TG 16:0_16:0_22:5

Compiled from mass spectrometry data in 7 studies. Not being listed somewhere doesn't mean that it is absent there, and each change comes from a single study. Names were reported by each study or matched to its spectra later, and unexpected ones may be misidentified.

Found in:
- bone (Homo sapiens)	1 study
- blood plasma (Homo sapiens)	1 study
- testis (Mus musculus)	1 study
- retina (Mus musculus)	1 study
- lung (Mus musculus)	1 study
- lung (Mus musculus with Mycobacterium tuberculosis)	1 study
- CD8+ T cells (Mus musculus)	1 study
- bone marrow-derived macrophages (Mus musculus)	1 study

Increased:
- blood plasma of adult human donors; diabetic kidney disease vs healthy control: 1.8-fold (n=15)
- bone marrow-derived macrophages from mice; LPS plus IFNγ vs untreated: 4.4-fold (n=4)

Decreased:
- testis of 8-10 week old male C57BL/6J mice; Fads2 knockout vs wild type: 23-fold (n=3)